== Protein content of human PANC-1 pancreatic cancer cells (1 to 195 of 5867) ==

PANC-1 is a KRAS-mutant human pancreatic ductal carcinoma cell line with partly mesenchymal features. Whole-cell lysates were pooled from cultures exposed to DMSO or the ERK1/2 inhibitor SCH772984 for 1 h or 24 h, so the list describes the line's baseline protein composition.

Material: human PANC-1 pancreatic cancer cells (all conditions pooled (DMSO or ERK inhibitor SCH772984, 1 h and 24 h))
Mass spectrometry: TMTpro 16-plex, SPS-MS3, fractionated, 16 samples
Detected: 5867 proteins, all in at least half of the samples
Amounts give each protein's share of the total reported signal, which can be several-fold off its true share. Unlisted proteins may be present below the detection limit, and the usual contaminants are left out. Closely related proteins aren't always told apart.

Symbol	Description	Amount (%)
ACTB	Actin, cytoplasmic 1	2.7
EEF1A1/EEF1A1P5	Elongation factor 1-alpha 1	2.4
ENO1	Alpha-enolase	1.9
KRT8	Keratin, type II cytoskeletal 8	1.3
GAPDH	Glyceraldehyde-3-phosphate dehydrogenase	1.3
AHNAK	Neuroblast differentiation-associated protein AHNAK	1.3
VIM	Vimentin	1.2
HSP90AB1	Heat shock protein HSP 90-beta	0.93
ACTN4	Alpha-actinin-4	0.9
MYH9	Myosin-9	0.82
KRT18	Keratin, type I cytoskeletal 18	0.82
TUBB4B	Tubulin beta-4B chain	0.78
HSPA8	Heat shock cognate 71 kDa protein	0.69
CFL1	Cofilin-1	0.67
PFN1	Profilin-1	0.65
HSPA5	Endoplasmic reticulum chaperone BiP	0.63
TUBA1C	Tubulin alpha-1C chain	0.59
PKM	Pyruvate kinase PKM	0.51
TPI1	Triosephosphate isomerase	0.47
PLEC	Plectin	0.46
H2BC21/H2BC3/H2BC17/…	Histone H2B type 2-E	0.45
FLNB	Filamin-B	0.44
HSPD1	60 kDa heat shock protein, mitochondrial	0.44
EEF2	Elongation factor 2	0.39
H2AC14/H2AC12/H2AJ/…	Histone H2A type 1-J	0.39
S100A6	Protein S100-A6	0.36
VCL	Vinculin	0.35
ALDOA	Fructose-bisphosphate aldolase A	0.35
PGK1	Phosphoglycerate kinase 1	0.33
DYNC1H1	Cytoplasmic dynein 1 heavy chain 1	0.33
ANXA2/ANXA2P2	Annexin A2	0.31
NPM1	Nucleophosmin	0.31
PRDX1	Peroxiredoxin-1	0.31
RPLP1	Large ribosomal subunit protein P1	0.3
NCL	Nucleolin	0.29
YWHAZ	14-3-3 protein zeta/delta	0.29
HSPA9	Stress-70 protein, mitochondrial	0.28
YWHAE	14-3-3 protein epsilon	0.28
PPIA	Peptidyl-prolyl cis-trans isomerase A	0.28
PGAM1	Phosphoglycerate mutase 1	0.28
TLN1	Talin-1	0.27
HSP90AA1	Heat shock protein HSP 90-alpha	0.26
HNRNPC	Heterogeneous nuclear ribonucleoproteins C1/C2	0.26
PRKDC	DNA-dependent protein kinase catalytic subunit	0.26
LMNA	Prelamin-A/C	0.25
TFRC	Transferrin receptor protein 1	0.25
STIP1	Stress-induced-phosphoprotein 1	0.25
H2AX/H2AC1	Histone H2AX	0.25
CALR	Calreticulin	0.25
CLIC1	Chloride intracellular channel protein 1	0.22
MDH2	Malate dehydrogenase, mitochondrial	0.21
HSPA1B/HSPA1A	Heat shock 70 kDa protein 1B	0.21
FASN	Fatty acid synthase	0.21
LRPPRC	Leucine-rich PPR motif-containing protein, mitochondrial	0.2
VCP	Transitional endoplasmic reticulum ATPase	0.19
CLTC	Clathrin heavy chain 1	0.19
EIF4G1	Eukaryotic translation initiation factor 4 gamma 1	0.19
EEF1B2	Elongation factor 1-beta	0.19
RPS27A	Ubiquitin-ribosomal protein eS31 fusion protein	0.18
NAP1L1	Nucleosome assembly protein 1-like 1	0.18
CAP1	Adenylyl cyclase-associated protein 1	0.18
PSAP	Prosaposin	0.18
PRDX5	Peroxiredoxin-5, mitochondrial	0.18
AGR2	Anterior gradient protein 2 homolog	0.18
ACTA1/ACTC1/ACTG2/…	Actin, alpha skeletal muscle	0.17
SPTAN1	Spectrin alpha chain, non-erythrocytic 1	0.17
LDHB	L-lactate dehydrogenase B chain	0.17
CCT3	T-complex protein 1 subunit gamma	0.17
HNRNPM	Heterogeneous nuclear ribonucleoprotein M	0.16
MACF1	Microtubule-actin cross-linking factor 1, isoforms 1/2/3/4/5	0.16
SLC25A6	ADP/ATP translocase 3	0.16
LGALS1	Galectin-1	0.16
MYOF	Myoferlin	0.16
HSPA4	Heat shock 70 kDa protein 4	0.16
KPNB1	Importin subunit beta-1	0.15
GARS1	Glycine--tRNA ligase	0.15
RPLP0/RPLP0P6	Large ribosomal subunit protein uL10	0.15
CCT8	T-complex protein 1 subunit theta	0.15
HNRNPU	Heterogeneous nuclear ribonucleoprotein U	0.15
EIF3A	Eukaryotic translation initiation factor 3 subunit A	0.15
IQGAP1	Ras GTPase-activating-like protein IQGAP1	0.15
HSPH1	Heat shock protein 105 kDa	0.15
SFPQ	Splicing factor, proline- and glutamine-rich	0.15
NES	Nestin	0.15
MYL6	Myosin light polypeptide 6	0.15
XRCC6	X-ray repair cross-complementing protein 6	0.14
ATIC	Bifunctional purine biosynthesis protein ATIC	0.14
UBA1	Ubiquitin-like modifier-activating enzyme 1	0.14
NME2	Nucleoside diphosphate kinase B	0.14
CTSD	Cathepsin D	0.14
GCN1	Stalled ribosome sensor GCN1	0.14
PDIA3	Protein disulfide-isomerase A3	0.14
EIF4A1	Eukaryotic initiation factor 4A-I	0.14
CANX	Calnexin	0.14
H4C1	Histone H4	0.14
ANXA5	Annexin A5	0.13
CCT7	T-complex protein 1 subunit eta	0.13
CCT5	T-complex protein 1 subunit epsilon	0.13
HSP90B1	Endoplasmin	0.13
UGDH	UDP-glucose 6-dehydrogenase	0.13
MSN	Moesin	0.13
RAB1B	Ras-related protein Rab-1B	0.13
TCP1	T-complex protein 1 subunit alpha	0.13
PPIB	Peptidyl-prolyl cis-trans isomerase B	0.13
TPM2	Tropomyosin beta chain	0.13
MAP4	Microtubule-associated protein 4	0.12
HNRNPUL2	Heterogeneous nuclear ribonucleoprotein U-like protein 2	0.12
SPTBN1	Spectrin beta chain, non-erythrocytic 1	0.12
EPRS1	Bifunctional glutamate/proline--tRNA ligase	0.12
AKAP12	A-kinase anchor protein 12	0.12
XRCC5	X-ray repair cross-complementing protein 5	0.12
RPL6	Large ribosomal subunit protein eL6	0.12
ACTN1	Alpha-actinin-1	0.12
HNRNPK	Heterogeneous nuclear ribonucleoprotein K	0.12
EEF1G	Elongation factor 1-gamma	0.12
CCT6A	T-complex protein 1 subunit zeta	0.12
HADHA	Trifunctional enzyme subunit alpha, mitochondrial	0.12
VDAC1	Non-selective voltage-gated ion channel VDAC1	0.12
AHNAK2	Protein AHNAK2	0.11
FH	Fumarate hydratase, mitochondrial	0.11
CCT4	T-complex protein 1 subunit delta	0.11
TARS1	Threonine--tRNA ligase 1, cytoplasmic	0.11
HNRNPD	Heterogeneous nuclear ribonucleoprotein D0	0.11
KTN1	Kinectin	0.11
NUDC	Nuclear migration protein nudC	0.11
SNRNP200	U5 small nuclear ribonucleoprotein 200 kDa helicase	0.11
PDIA4	Protein disulfide-isomerase A4	0.11
CAND1	Cullin-associated NEDD8-dissociated protein 1	0.11
TPT1	Translationally-controlled tumor protein	0.11
TAGLN2	Transgelin-2	0.11
DHX9	ATP-dependent RNA helicase A	0.1
IPO7	Importin-7	0.1
HNRNPL	Heterogeneous nuclear ribonucleoprotein L	0.1
RPS5	Small ribosomal subunit protein uS7	0.1
DDX21	Nucleolar RNA helicase 2	0.1
SFN	14-3-3 protein sigma	0.1
CCT2	T-complex protein 1 subunit beta	0.1
RPL7	Large ribosomal subunit protein uL30	0.1
MTHFD1	C-1-tetrahydrofolate synthase, cytoplasmic	0.1
RPL18	Large ribosomal subunit protein eL18	0.098
CD44	CD44 antigen	0.098
RPL4	Large ribosomal subunit protein uL4	0.097
PCBP2	Poly(rC)-binding protein 2	0.096
G6PD	Glucose-6-phosphate 1-dehydrogenase	0.096
HMGB1	High mobility group protein B1	0.096
RACK1	Small ribosomal subunit protein RACK1	0.096
ILF3	Interleukin enhancer-binding factor 3	0.095
AHCY	Adenosylhomocysteinase	0.095
ABCC1	Multidrug resistance-associated protein 1	0.094
COPB1	Coatomer subunit beta	0.094
PSMD2	26S proteasome non-ATPase regulatory subunit 2	0.094
TRIM28	Transcription intermediary factor 1-beta	0.094
GART	Trifunctional purine biosynthetic protein adenosine-3	0.093
LIMA1	LIM domain and actin-binding protein 1	0.093
CAST	Calpastatin	0.092
RRBP1	Ribosome-binding protein 1	0.092
ATP5F1B	ATP synthase F(1) complex subunit beta, mitochondrial	0.092
HNRNPA2B1	Heterogeneous nuclear ribonucleoproteins A2/B1	0.091
RANBP2	E3 SUMO-protein ligase RanBP2	0.091
RARS1	Arginine--tRNA ligase, cytoplasmic	0.089
PABPC1/PABPC3	Polyadenylate-binding protein 1	0.089
AARS1	Alanine--tRNA ligase, cytoplasmic	0.089
PRPF8	Pre-mRNA-processing-splicing factor 8	0.088
PYGB	Glycogen phosphorylase, brain form	0.088
HYOU1	Hypoxia up-regulated protein 1	0.087
GSTP1	Glutathione S-transferase P	0.087
GSN	Gelsolin	0.086
HNRNPR	Heterogeneous nuclear ribonucleoprotein R	0.086
CKAP5	Cytoskeleton-associated protein 5	0.086
RUVBL1	RuvB-like 1	0.086
COPA	Coatomer subunit alpha	0.086
LRRC59	Leucine-rich repeat-containing protein 59	0.085
NAP1L4	Nucleosome assembly protein 1-like 4	0.085
EEF1D	Elongation factor 1-delta	0.085
GDI1	Rab GDP dissociation inhibitor alpha	0.084
RPL3	Large ribosomal subunit protein uL3	0.084
RPS2	Small ribosomal subunit protein uS5	0.084
CNDP2	Cytosolic non-specific dipeptidase	0.084
PPA1	Inorganic pyrophosphatase	0.083
RTN4	Reticulon-4	0.083
RPS3	Small ribosomal subunit protein uS3	0.081
H3C1/H3C15/H3-4	Histone H3.1	0.081
AP2B1	AP-2 complex subunit beta	0.081
IMMT	MICOS complex subunit MIC60	0.08
SSB	Lupus La protein	0.08
HUWE1	E3 ubiquitin-protein ligase HUWE1	0.078
EIF4G2	Eukaryotic translation initiation factor 4 gamma 2	0.077
SERBP1	SERPINE1 mRNA-binding protein 1	0.077
UBR4	E3 ubiquitin-protein ligase UBR4	0.077
BASP1	Brain acid soluble protein 1	0.077
PHGDH	D-3-phosphoglycerate dehydrogenase	0.077
H1-4	Histone H1.4	0.077
TPR	Nucleoprotein TPR	0.077
RPL31	Large ribosomal subunit protein eL31	0.076
TIMM50	Mitochondrial import inner membrane translocase subunit TIM50	0.076

Vimentin is among the most abundant proteins next to keratins 8 and 18, reflecting the mixed epithelial and mesenchymal character of this line. Focal adhesion proteins such as vinculin and talin-1, and the transferrin receptor, are also prominent.